**Pseudomonas putida PP_2461 Transcriptional regulator**

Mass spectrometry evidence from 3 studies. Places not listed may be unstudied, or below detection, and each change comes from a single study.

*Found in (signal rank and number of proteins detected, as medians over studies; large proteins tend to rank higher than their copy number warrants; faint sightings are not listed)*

• cultured cells	rank 1400 of 2900 (2 studies, 1200 to 1700)

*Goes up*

• Pseudomonas putida KT2440 cells in early exponential growth | 30 mM NaF vs no NaF in PP_3125 deletion | 1.9× (n=3)
• Pseudomonas putida KT2440 cells in early exponential growth | 0.2 mM NaF vs no NaF in crcB deletion | 1.5× (n=3)

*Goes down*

• Pseudomonas putida KT2440 cells | 0.5 uM PQQ vs DMSO, start-phase culture | 1.5× (n=4)
• Pseudomonas putida KT2440 cells | 50 uM PQQ vs DMSO, start-phase culture | 1.8× (n=4)